ANXA7 – Annexin in Equus caballus

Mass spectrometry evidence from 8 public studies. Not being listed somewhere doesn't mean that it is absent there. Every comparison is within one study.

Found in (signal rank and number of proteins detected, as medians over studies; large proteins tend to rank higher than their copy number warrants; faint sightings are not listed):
• superficial digital flexor tendon  #280 of 4600 (1 study)
• deep digital flexor tendon  #280 of 3900 (1 study)
• articular cartilage  #250 of 3000 (1 study)
• right ventricle  #320 of 4600 (1 study)
• common digital extensor tendon  #330 of 3800 (1 study)
• left atrium  #300 of 3100 (3 studies, 290 to 750)
• endometrium  #340 of 2000 (1 study)
• myofibroblasts  #440 of 3200 (1 study)
• right atrium  #570 of 3900 (2 studies, 290 to 850)
• left ventricle  #680 of 3600 (2 studies, 390 to 980)
• seminal plasma  #380 of 550 (1 study)